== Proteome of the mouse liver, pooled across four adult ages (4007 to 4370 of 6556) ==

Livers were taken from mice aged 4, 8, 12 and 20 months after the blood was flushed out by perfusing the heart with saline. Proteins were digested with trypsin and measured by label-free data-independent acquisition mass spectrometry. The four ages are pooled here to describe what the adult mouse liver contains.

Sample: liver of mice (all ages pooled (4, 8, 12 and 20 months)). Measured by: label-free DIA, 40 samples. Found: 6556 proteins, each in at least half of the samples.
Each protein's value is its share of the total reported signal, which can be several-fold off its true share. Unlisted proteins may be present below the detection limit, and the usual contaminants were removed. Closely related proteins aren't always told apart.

• Actl6a – Actin-like protein 6A  8.1 ppm
• Sft2d2 – Vesicle transport protein SFT2B  8.1 ppm
• Ftsj3 – pre-rRNA 2'-O-ribose RNA methyltransferase FTSJ3  8.1 ppm
• Cep170 – Centrosomal protein of 170 kDa  8.1 ppm
• Pgpep1 – Pyroglutamyl-peptidase 1  8.1 ppm
• Tlr3 – Toll-like receptor 3  8.1 ppm
• Ssu72 – RNA polymerase II subunit A C-terminal domain phosphatase SSU72  8.1 ppm
• Snx4 – Sorting nexin-4  8.1 ppm
• 2410004B18Rik – RIKEN cDNA 2410004B18 gene  8.1 ppm
• Ncor2 – Nuclear receptor corepressor 2  8.1 ppm
• Ttyh2 – Protein tweety homolog 2  8.1 ppm
• Cebpzos – Protein CEBPZOS  8.1 ppm
• Myh14 – Myosin-14  8 ppm
• Arid1b – AT-rich interactive domain-containing protein 1B  8 ppm
• Rere – Arginine-glutamic acid dipeptide repeats protein  8 ppm
• Map2k4 – Dual specificity mitogen-activated protein kinase kinase 4  8 ppm
• Afm – Afamin  8 ppm
• Tnip1 – TNFAIP3-interacting protein 1  8 ppm
• Atg9a – Autophagy-related protein 9A  8 ppm
• Atg13 – Autophagy-related protein 13  8 ppm
• Rreb1 – Ras-responsive element-binding protein 1  8 ppm
• Nol3 – Nucleolar protein 3  8 ppm
• Pnpt1 – Polyribonucleotide nucleotidyltransferase 1, mitochondrial  8 ppm
• Gsn – Gelsolin  8 ppm
• Setd2 – Histone-lysine N-methyltransferase SETD2  8 ppm
• Zhx1 – Zinc fingers and homeoboxes protein 1  8 ppm
• Vps45 – Vacuolar protein sorting-associated protein 45  8 ppm
• Pak4 – Serine/threonine-protein kinase PAK 4  8 ppm
• Agk – Acylglycerol kinase, mitochondrial  7.9 ppm
• Nemf – Ribosome quality control complex subunit NEMF  7.9 ppm
• Unc119b – Protein unc-119 homolog B  7.9 ppm
• Grb7 – Growth factor receptor-bound protein 7  7.9 ppm
• Ubxn8 – UBX domain-containing protein 8  7.9 ppm
• Cttnbp2nl – CTTNBP2 N-terminal-like protein  7.9 ppm
• Chkb – Choline/ethanolamine kinase  7.9 ppm
• Cmpk2 – UMP-CMP kinase 2, mitochondrial  7.9 ppm
• Tbc1d13 – TBC1 domain family member 13  7.9 ppm
• Naa38 – N-alpha-acetyltransferase 38, NatC auxiliary subunit  7.9 ppm
• Inpp1 – Inositol polyphosphate 1-phosphatase  7.9 ppm
• Acnat2 – Acyl-coenzyme A amino acid N-acyltransferase 2  7.9 ppm
• Cog3 – Conserved oligomeric Golgi complex subunit 3  7.9 ppm
• P2rx4 – P2X purinoceptor 4  7.9 ppm
• Gpatch1 – G patch domain-containing protein 1  7.9 ppm
• Sf3a2 – Splicing factor 3A subunit 2  7.9 ppm
• Fscn1 – Fascin  7.9 ppm
• Swap70 – Switch-associated protein 70  7.9 ppm
• F9 – Coagulation factor IX  7.9 ppm
• Rcc2 – Protein RCC2  7.9 ppm
• Niban1 – Protein Niban 1  7.8 ppm
• Znf330 – Zinc finger protein 330  7.8 ppm
• mt-Nd2 – NADH-ubiquinone oxidoreductase chain 2  7.8 ppm
• Frk – Tyrosine-protein kinase FRK  7.8 ppm
• Scgb1a1 – Uteroglobin  7.8 ppm
• Ppih – Peptidyl-prolyl cis-trans isomerase H  7.8 ppm
• Tm9sf1 – Transmembrane 9 superfamily member 1  7.8 ppm
• Myof – Myoferlin  7.8 ppm
• Sf3b6 – Splicing factor 3B subunit 6  7.8 ppm
• Epdr1 – Mammalian ependymin-related protein 1  7.8 ppm
• Fxyd5 – FXYD domain-containing ion transport regulator 5  7.8 ppm
• Slc9a1 – Sodium/hydrogen exchanger 1  7.8 ppm
• Sfr1 – Swi5-dependent recombination DNA repair protein 1 homolog  7.8 ppm
• Mb – Myoglobin  7.8 ppm
• Vps37a – Vacuolar protein sorting-associated protein 37A  7.8 ppm
• Adar – Double-stranded RNA-specific adenosine deaminase  7.8 ppm
• Cbl – E3 ubiquitin-protein ligase CBL  7.8 ppm
• Pgcka1 – PDCD10 and GCKIII kinases-associated protein 1  7.8 ppm
• Stim2 – Stromal interaction molecule 2  7.7 ppm
• Cog2 – Conserved oligomeric Golgi complex subunit 2  7.7 ppm
• Il3ra – Interleukin-3 receptor subunit alpha  7.7 ppm
• Ccdc137 – Coiled-coil domain-containing protein 137  7.7 ppm
• Mgam – Maltase-glucoamylase  7.7 ppm
• Lnpep – Leucyl-cystinyl aminopeptidase  7.7 ppm
• Smad2 – Mothers against decapentaplegic homolog 2  7.7 ppm
• Elmod2 – ELMO domain-containing protein 2  7.7 ppm
• Phc3 – Polyhomeotic-like protein 3  7.7 ppm
• Mrps28 – Small ribosomal subunit protein bS1m  7.7 ppm
• Mcam – Cell surface glycoprotein MUC18  7.7 ppm
• Chm – Rab proteins geranylgeranyltransferase component A 1  7.7 ppm
• Ptprk – Receptor-type tyrosine-protein phosphatase kappa  7.7 ppm
• Abcb8 – Mitochondrial potassium channel ATP-binding subunit  7.7 ppm
• Lgals3 – Galectin-3  7.7 ppm
• Cul4b – Cullin-4B  7.7 ppm
• Ttll12 – Tubulin--tyrosine ligase-like protein 12  7.7 ppm
• Dtd1 – D-aminoacyl-tRNA deacylase 1  7.7 ppm
• Prune1 – Exopolyphosphatase PRUNE1  7.7 ppm
• Gpihbp1 – Glycosylphosphatidylinositol-anchored high density lipoprotein-binding protein 1  7.7 ppm
• Snx15 – Sorting nexin-15  7.7 ppm
• Atxn3 – Ataxin-3  7.7 ppm
• Ankhd1 – Ankyrin repeat and KH domain-containing 1  7.6 ppm
• Ighg1 – Ig gamma-1 chain C region secreted form  7.6 ppm
• Tmem106b – Transmembrane protein 106B  7.6 ppm
• Mertk – Tyrosine-protein kinase Mer  7.6 ppm
• Atf2 – Cyclic AMP-dependent transcription factor ATF-2  7.6 ppm
• Pard6b – Partitioning defective 6 homolog beta  7.6 ppm
• Dhx16 – RNA helicase  7.6 ppm
• Gm50478 – Predicted gene, 50478  7.6 ppm
• Morf4l1 – Mortality factor 4-like protein 1  7.6 ppm
• Als2 – Alsin  7.6 ppm
• Nup210 – Nuclear pore membrane glycoprotein 210  7.6 ppm
• Trim23 – E3 ubiquitin-protein ligase TRIM23  7.6 ppm
• Sco2 – Protein SCO2 homolog, mitochondrial  7.6 ppm
• Rpap3 – RNA polymerase II-associated protein 3  7.6 ppm
• Man2c1 – Alpha-mannosidase 2C1  7.5 ppm
• Mrpl24 – Large ribosomal subunit protein uL24m  7.5 ppm
• Pbxip1 – Pre-B-cell leukemia transcription factor-interacting protein 1  7.5 ppm
• Ncoa1 – Nuclear receptor coactivator 1  7.5 ppm
• Tra2a – Transformer-2 protein homolog alpha  7.5 ppm
• Zcchc24 – Zinc finger CCHC domain-containing protein 24  7.5 ppm
• Exoc7 – Exocyst complex component 7  7.5 ppm
• Erg28 – Ergosterol biosynthetic protein 28 homolog  7.5 ppm
• Taf4 – TATA-box-binding protein-associated factor 4  7.5 ppm
• Ankrd40 – Ankyrin repeat domain-containing protein 40  7.5 ppm
• Mrpl15 – Large ribosomal subunit protein uL15m  7.5 ppm
• Vmp1 – Vacuole membrane protein 1  7.5 ppm
• Nckap1 – Nck-associated protein 1  7.5 ppm
• Gjb2 – Gap junction beta-2 protein  7.5 ppm
• Sqle – Squalene monooxygenase  7.5 ppm
• Tnfrsf1a – Tumor necrosis factor receptor superfamily member 1A  7.5 ppm
• Tp53bp1 – TP53-binding protein 1  7.5 ppm
• Tom1l2 – TOM1-like protein 2  7.5 ppm
• Mrpl19 – Large ribosomal subunit protein bL19m  7.5 ppm
• Itgav – Integrin alpha-V  7.4 ppm
• Arhgef26 – Rho guanine nucleotide exchange factor (GEF) 26  7.4 ppm
• Aifm2 – Ferroptosis suppressor protein 1  7.4 ppm
• Mlx – Max-like protein X  7.4 ppm
• Tpk1 – Thiamine pyrophosphokinase 1  7.4 ppm
• Atp2b3 – Calcium-transporting ATPase  7.4 ppm
• Phlda1 – Pleckstrin homology-like domain family A member 1  7.4 ppm
• Rapgef1 – Rap guanine nucleotide exchange factor (GEF) 1  7.4 ppm
• Wbp4 – WW domain-binding protein 4  7.4 ppm
• Ccdc107 – Coiled-coil domain-containing protein 107  7.4 ppm
• Vasn – Vasorin  7.4 ppm
• Trappc4 – Trafficking protein particle complex subunit 4  7.4 ppm
• Mrps11 – Small ribosomal subunit protein uS11m  7.4 ppm
• Usp15 – Ubiquitin carboxyl-terminal hydrolase 15  7.4 ppm
• Rheb – GTP-binding protein Rheb  7.4 ppm
• Ppp4c – Serine/threonine-protein phosphatase 4 catalytic subunit  7.3 ppm
• Ube2f – NEDD8-conjugating enzyme UBE2F  7.3 ppm
• Tbx3 – T-box transcription factor TBX3  7.3 ppm
• Lcp2 – Lymphocyte cytosolic protein 2  7.3 ppm
• Hscb – Iron-sulfur cluster co-chaperone protein HscB  7.3 ppm
• Acbd4 – Acyl-Coenzyme A-binding domain-containing 4  7.3 ppm
• Trnt1 – CCA tRNA nucleotidyltransferase 1, mitochondrial  7.3 ppm
• Actbl2 – Beta-actin-like protein 2  7.3 ppm
• Nid2 – Nidogen-2  7.3 ppm
• Pnkd – Probable thioesterase PNKD  7.3 ppm
• Rbm6 – RNA-binding motif protein 6  7.3 ppm
• Glg1 – Golgi apparatus protein 1  7.3 ppm
• Pdzd11 – PDZ domain-containing protein 11  7.3 ppm
• Wfdc17 – Activated macrophage/microglia WAP domain protein  7.3 ppm
• Kdelr1 – ER lumen protein-retaining receptor 1  7.3 ppm
• C8a – Complement component C8 alpha chain  7.3 ppm
• Map1lc3a – Microtubule-associated protein 1 light chain 3 alpha  7.3 ppm
• Arl3 – ADP-ribosylation factor-like protein 3  7.3 ppm
• Iba57 – Iron-sulfur cluster assembly factor IBA57, mitochondrial  7.3 ppm
• Akt2 – RAC-beta serine/threonine-protein kinase  7.3 ppm
• Ckmt2 – Creatine kinase S-type, mitochondrial  7.3 ppm
• Tbrg4 – FAST kinase domain-containing protein 4  7.2 ppm
• Gabpa – GA-binding protein alpha chain  7.2 ppm
• Kdm3b – Lysine-specific demethylase 3B  7.2 ppm
• Fhip2a – FHF complex subunit HOOK interacting protein 2A  7.2 ppm
• Ccdc117 – Coiled-coil domain-containing protein 117  7.2 ppm
• Rap1gds1 – Rap1 GTPase-GDP dissociation stimulator 1  7.2 ppm
• Prkag1 – 5'-AMP-activated protein kinase subunit gamma-1  7.2 ppm
• Pdcl3 – Phosducin-like protein 3  7.2 ppm
• Slc39a11 – Zinc transporter ZIP11  7.2 ppm
• Nifk – MKI67 FHA domain-interacting nucleolar phosphoprotein  7.2 ppm
• Fbxo6 – F-box only protein 6  7.2 ppm
• Cyp3a16 – Cytochrome P450 3A16  7.2 ppm
• Sirt3 – NAD-dependent protein deacetylase sirtuin-3  7.2 ppm
• Gngt2 – Guanine nucleotide-binding protein G(I)/G(S)/G(O) subunit gamma-T2  7.2 ppm
• Abhd12 – Lysophosphatidylserine lipase ABHD12  7.2 ppm
• Dnajc17 – DnaJ homolog subfamily C member 17  7.2 ppm
• Pcm1 – Pericentriolar material 1 protein  7.2 ppm
• Eif2s3y – Eukaryotic translation initiation factor 2 subunit 3, Y-linked  7.2 ppm
• Brox – BRO1 domain-containing protein BROX  7.2 ppm
• Fitm2 – Acyl-coenzyme A diphosphatase FITM2  7.2 ppm
• Mndal – Myeloid cell nuclear differentiation antigen-like protein  7.2 ppm
• Rhog – Rho-related GTP-binding protein RhoG  7.2 ppm
• Gm7694 – Predicted gene 7694  7.1 ppm
• Dgat1 – Diacylglycerol O-acyltransferase 1  7.1 ppm
• Sppl2a – Signal peptide peptidase-like 2A  7.1 ppm
• Nagk – N-acetyl-D-glucosamine kinase  7.1 ppm
• Stra6l – Stimulated by retinoic acid gene 6 protein-like  7.1 ppm
• Mboat7 – Membrane-bound acylglycerophosphatidylinositol O-acyltransferase MBOAT7  7.1 ppm
• Ciao1 – Probable cytosolic iron-sulfur protein assembly protein CIAO1  7.1 ppm
• Syvn1 – E3 ubiquitin-protein ligase synoviolin  7.1 ppm
• Il18bp – Interleukin-18-binding protein  7.1 ppm
• Ntm – Neurotrimin  7.1 ppm
• Brd2 – Bromodomain-containing protein 2  7.1 ppm
• Eif4e2 – Eukaryotic translation initiation factor 4E type 2  7.1 ppm
• Jpt1 – Jupiter microtubule associated homolog 1  7.1 ppm
• Mrps33 – Small ribosomal subunit protein mS33  7.1 ppm
• Mrpl13 – Large ribosomal subunit protein uL13m  7.1 ppm
• Zfp91 – E3 ubiquitin-protein ligase ZFP91  7.1 ppm
• Ppip5k2 – Inositol hexakisphosphate and diphosphoinositol-pentakisphosphate kinase 2  7.1 ppm
• Bltp3b – Bridge-like lipid transfer protein family member 3B  7.1 ppm
• Stap2 – Signal-transducing adaptor protein 2  7.1 ppm
• Ptpn2 – Tyrosine-protein phosphatase non-receptor type 2  7.1 ppm
• Reep3 – Receptor expression-enhancing protein 3  7.1 ppm
• Kpna6 – Importin subunit alpha-7  7.1 ppm
• Pgap1 – GPI inositol-deacylase  7.1 ppm
• Tbc1d10a – TBC1 domain family member 10A  7.1 ppm
• Coq5 – 2-methoxy-6-polyprenyl-1,4-benzoquinol methylase, mitochondrial  7 ppm
• Lipc – Hepatic triacylglycerol lipase  7 ppm
• Supt16h – FACT complex subunit SPT16  7 ppm
• Ubr7 – Putative E3 ubiquitin-protein ligase UBR7  7 ppm
• Carmil1 – F-actin-uncapping protein LRRC16A  7 ppm
• Ergic3 – Endoplasmic reticulum-Golgi intermediate compartment protein 3  7 ppm
• Myo3b – Myosin-IIIb  7 ppm
• Slc9a6 – Sodium/hydrogen exchanger 6  7 ppm
• Nol7 – U3 small nucleolar RNA-associated protein NOL7  7 ppm
• R3hdm2 – R3H domain-containing protein 2  7 ppm
• Cmtm6 – CKLF-like MARVEL transmembrane domain-containing protein 6  7 ppm
• Irak4 – Interleukin-1 receptor-associated kinase 4  7 ppm
• Rbfox2 – RNA binding protein fox-1 homolog 2  7 ppm
• Kat7 – Histone acetyltransferase KAT7  6.9 ppm
• Slc30a1 – Proton-coupled zinc antiporter SLC30A1  6.9 ppm
• Rbks – Ribokinase  6.9 ppm
• Ces1h – Carboxylic ester hydrolase  6.9 ppm
• Mrps30 – Large ribosomal subunit protein mL65  6.9 ppm
• Gpcpd1 – Glycerophosphocholine phosphodiesterase GPCPD1  6.9 ppm
• Mthfs – 5-formyltetrahydrofolate cyclo-ligase  6.9 ppm
• Clasp2 – CLIP-associating protein 2  6.9 ppm
• Fam174a – Membrane protein FAM174A  6.9 ppm
• Med1 – Mediator of RNA polymerase II transcription subunit 1  6.9 ppm
• Apobr – Apolipoprotein B receptor  6.9 ppm
• Mob1b/Mob1a – MOB kinase activator 1B  6.9 ppm
• Rxra – Retinoic acid receptor RXR-alpha  6.9 ppm
• Mtmr3 – Phosphatidylinositol-3,5-bisphosphate 3-phosphatase MTMR3  6.9 ppm
• Pi4k2a – Phosphatidylinositol 4-kinase type 2-alpha  6.9 ppm
• Rac2 – Ras-related C3 botulinum toxin substrate 2  6.9 ppm
• Spats2 – Spermatogenesis-associated serine-rich protein 2  6.9 ppm
• Mcu – Calcium uniporter protein, mitochondrial  6.9 ppm
• Sult2a3 – Sulfotransferase  6.9 ppm
• Cwc27 – Spliceosome-associated protein CWC27 homolog  6.9 ppm
• Pcnt – Pericentrin  6.9 ppm
• Gfm2 – Ribosome-releasing factor 2, mitochondrial  6.8 ppm
• R3hcc1l – Coiled-coil domain-containing protein R3HCC1L  6.8 ppm
• Trmt1l – tRNA (guanine(27)-N(2))-dimethyltransferase  6.8 ppm
• Epb41l1 – Band 4.1-like protein 1  6.8 ppm
• Nadsyn1 – Glutamine-dependent NAD(+) synthetase  6.8 ppm
• Ndufaf1 – Complex I intermediate-associated protein 30, mitochondrial  6.8 ppm
• Hdac6 – Protein deacetylase HDAC6  6.8 ppm
• Elac2 – Zinc phosphodiesterase ELAC protein 2  6.8 ppm
• Fbxo7 – F-box only protein 7  6.8 ppm
• Cpeb4 – Cytoplasmic polyadenylation element-binding protein 4  6.8 ppm
• Rabggtb – Geranylgeranyl transferase type-2 subunit beta  6.8 ppm
• Fam50a – Protein FAM50A  6.8 ppm
• Tor1a – Torsin-1A  6.8 ppm
• Cfap418 – Cilia- and flagella-associated protein 418  6.8 ppm
• Rsf1 – Remodeling and spacing factor 1  6.7 ppm
• Parp1 – Poly [ADP-ribose] polymerase 1  6.7 ppm
• Wac – WW domain-containing adapter protein with coiled-coil  6.7 ppm
• Oxct1 – Succinyl-CoA:3-ketoacid coenzyme A transferase 1, mitochondrial  6.7 ppm
• Mrpl35 – Large ribosomal subunit protein bL35m  6.7 ppm
• Gbp7 – Guanylate-binding protein 7  6.7 ppm
• Pwp1 – Periodic tryptophan protein 1 homolog  6.7 ppm
• Ormdl1 – ORM1-like protein 1  6.7 ppm
• Nt5e – 5'-nucleotidase  6.7 ppm
• Fhip1b – FHF complex subunit HOOK-interacting protein 1B  6.7 ppm
• Pcif1 – mRNA (2'-O-methyladenosine-N(6)-)-methyltransferase  6.6 ppm
• Dock1 – Dedicator of cytokinesis protein 1  6.6 ppm
• Ranbp9 – Ran-binding protein 9  6.6 ppm
• Spen – Msx2-interacting protein  6.6 ppm
• Sh3d19 – SH3 domain-containing protein 19  6.6 ppm
• Spty2d1 – Protein SPT2 homolog  6.6 ppm
• Homer1 – Homer protein homolog 1  6.6 ppm
• Tbc1d9b – TBC1 domain family member 9B  6.6 ppm
• Fermt3 – Fermitin family homolog 3  6.6 ppm
• Hsd3b6 – 3 beta-hydroxysteroid dehydrogenase/Delta 5-->4-isomerase type 6  6.6 ppm
• Ccdc134 – Coiled-coil domain-containing protein 134  6.6 ppm
• Elmo3 – Engulfment and cell motility protein 3  6.6 ppm
• Xab2 – Pre-mRNA-splicing factor SYF1  6.6 ppm
• Stag2 – Cohesin subunit SA-2  6.6 ppm
• Rnf149 – E3 ubiquitin-protein ligase RNF149  6.6 ppm
• Parg – Poly(ADP-ribose) glycohydrolase  6.6 ppm
• Nudcd1 – NudC domain-containing protein 1  6.6 ppm
• Mtor – Serine/threonine-protein kinase mTOR  6.6 ppm
• Cldn1 – Claudin-1  6.6 ppm
• Gipc1 – PDZ domain-containing protein GIPC1  6.6 ppm
• Smpd1 – Sphingomyelin phosphodiesterase  6.6 ppm
• Atp2b1 – Plasma membrane calcium-transporting ATPase 1  6.6 ppm
• Ltbp4 – Latent-transforming growth factor beta-binding protein 4  6.5 ppm
• Pip4p1 – Type 1 phosphatidylinositol 4,5-bisphosphate 4-phosphatase  6.5 ppm
• Mtmr2 – Phosphatidylinositol-3,5-bisphosphate 3-phosphatase MTMR2  6.5 ppm
• Tmem51 – Transmembrane protein 51  6.5 ppm
• Mtmr12 – Myotubularin-related protein 12  6.5 ppm
• Uba5 – Ubiquitin-like modifier-activating enzyme 5  6.5 ppm
• Cys1 – Cystin-1  6.5 ppm
• Slc39a7 – Zinc transporter SLC39A7  6.5 ppm
• Ninj1 – Ninjurin-1  6.5 ppm
• Dnajc9 – DnaJ homolog subfamily C member 9  6.5 ppm
• Map3k4 – Mitogen-activated protein kinase kinase kinase 4  6.5 ppm
• Setd3 – Actin-histidine N-methyltransferase  6.5 ppm
• Pspc1 – Paraspeckle component 1  6.5 ppm
• Eml3 – Echinoderm microtubule-associated protein-like 3  6.5 ppm
• Bri3bp – BRI3-binding protein  6.5 ppm
• Fam13a – Protein FAM13A  6.5 ppm
• Kif2a – Kinesin-like protein KIF2A  6.5 ppm
• Cnot1 – CCR4-NOT transcription complex subunit 1  6.5 ppm
• Znf326 – DBIRD complex subunit ZNF326  6.5 ppm
• Mrpl44 – Large ribosomal subunit protein mL44  6.5 ppm
• Smc3 – Structural maintenance of chromosomes protein 3  6.4 ppm
• Knop1 – Lysine-rich nucleolar protein 1  6.4 ppm
• Msh6 – DNA mismatch repair protein Msh6  6.4 ppm
• Arhgap18 – Rho GTPase-activating protein 18  6.4 ppm
• Ubac1 – Ubiquitin-associated domain-containing protein 1  6.4 ppm
• Herpud2 – Homocysteine-responsive endoplasmic reticulum-resident ubiquitin-like domain member 2 protein  6.4 ppm
• Gpbp1l1 – Vasculin-like protein 1  6.4 ppm
• Magi1 – Membrane-associated guanylate kinase, WW and PDZ domain-containing protein 1  6.4 ppm
• Rfc1 – Replication factor C subunit 1  6.4 ppm
• Cdh5 – Cadherin-5  6.4 ppm
• Trappc11 – Trafficking protein particle complex subunit 11  6.4 ppm
• Nubp1 – Cytosolic Fe-S cluster assembly factor NUBP1  6.4 ppm
• Mmtag2 – Multiple myeloma tumor-associated protein 2 homolog  6.4 ppm
• Rdh14 – Retinol dehydrogenase 14  6.4 ppm
• Sipa1l1 – Signal-induced proliferation-associated 1-like protein 1  6.4 ppm
• Foxo3 – Forkhead box protein O3  6.4 ppm
• Nup155 – Nuclear pore complex protein Nup155  6.4 ppm
• Ptpra – Receptor-type tyrosine-protein phosphatase alpha  6.4 ppm
• Zw10 – Centromere/kinetochore protein zw10 homolog  6.4 ppm
• Wdr48 – WD repeat-containing protein 48  6.4 ppm
• Naa50 – N-alpha-acetyltransferase 50  6.3 ppm
• Proz – Vitamin K-dependent protein Z  6.3 ppm
• Sox5 – Transcription factor SOX-5  6.3 ppm
• Arhgef7 – Rho guanine nucleotide exchange factor 7  6.3 ppm
• Ly6a – Lymphocyte antigen 6A-2/6E-1  6.3 ppm
• Serpina10 – Protein Z-dependent protease inhibitor  6.3 ppm
• Znf318 – Zinc finger protein 318  6.3 ppm
• Lrrc41 – Leucine-rich repeat-containing protein 41  6.3 ppm
• Caskin2 – Caskin-2  6.3 ppm
• Ncf2 – Neutrophil cytosol factor 2  6.3 ppm
• Lcmt1 – Leucine carboxyl methyltransferase 1  6.3 ppm
• Ermp1 – Endoplasmic reticulum metallopeptidase 1  6.3 ppm
• Defa20 – Alpha-defensin 20  6.3 ppm
• Slc12a7 – Solute carrier family 12 member 7  6.3 ppm
• Nup205 – Nucleoporin 205  6.2 ppm
• Ifit3 – Interferon-induced protein with tetratricopeptide repeats 3  6.2 ppm
• Nmnat3 – Nicotinamide/nicotinic acid mononucleotide adenylyltransferase 3  6.2 ppm
• C5 – Complement C5  6.2 ppm
• Gpsm3 – G-protein-signaling modulator 3  6.2 ppm
• Fars2 – Phenylalanine--tRNA ligase, mitochondrial  6.2 ppm
• Phka2 – Phosphorylase b kinase regulatory subunit alpha, liver isoform  6.2 ppm
• Bag5 – BAG family molecular chaperone regulator 5  6.2 ppm
• Snca – Alpha-synuclein  6.2 ppm
• Brd3 – Bromodomain-containing protein 3  6.2 ppm
• Rragc – Ras-related GTP-binding protein C  6.2 ppm
• C9 – Complement component C9  6.2 ppm
• Procr – Endothelial protein C receptor  6.2 ppm
• Slc25a44 – Solute carrier family 25 member 44  6.2 ppm
• Timm29 – Mitochondrial import inner membrane translocase subunit Tim29  6.2 ppm
• Hyal1 – Hyaluronidase-1  6.2 ppm
• Heatr3 – HEAT repeat-containing protein 3  6.2 ppm
• Bbc3 – Bcl-2-binding component 3  6.2 ppm
• Cd99l2 – CD99 antigen-like protein 2  6.2 ppm
• Mtrex – Exosome RNA helicase MTR4  6.2 ppm
• Pkn1 – Serine/threonine-protein kinase N1  6.2 ppm
• Rarres2 – Retinoic acid receptor responder protein 2  6.2 ppm
• Irf2 – Interferon regulatory factor 2  6.1 ppm
• Borcs5 – BLOC-1-related complex subunit 5  6.1 ppm
• Lcat – Phosphatidylcholine-sterol acyltransferase  6.1 ppm
• Srebf1 – Sterol regulatory element-binding protein 1  6.1 ppm
• Ccdc51 – Mitochondrial potassium channel  6.1 ppm